**Small ribosomal subunit protein bS6 (rpsF) in Clostridioides difficile [Q181R5]**

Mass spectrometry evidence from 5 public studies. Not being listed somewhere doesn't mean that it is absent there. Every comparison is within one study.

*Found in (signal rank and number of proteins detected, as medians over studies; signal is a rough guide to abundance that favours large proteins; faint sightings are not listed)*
* cultured cells (Clostridioides difficile with Agathobacter rectalis)  rank 39 of 1700 (1 study)
* cultured cells  rank 74 of 1600 (3 studies, 59 to 94)
* spores  rank 320 of 1100 (1 study)

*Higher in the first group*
* Clostridioides difficile ATCC 9689 cells grown in RCM medium in a transwell bottom chamber | co-culture with Bifidobacterium longum (separated by transwell membrane, 10 h) vs monoculture | 1.7x (n=4)